# Bos taurus PLLP (Plasmolipin)

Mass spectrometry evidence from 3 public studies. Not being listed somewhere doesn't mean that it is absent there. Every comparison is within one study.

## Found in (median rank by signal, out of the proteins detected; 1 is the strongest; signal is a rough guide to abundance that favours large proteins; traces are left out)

- milk somatic cells	no. 490 of 1500 (1 study)
- cerebral cortex	no. 790 of 1200 (1 study)
- kidney	no. 3600 of 5200 (1 study)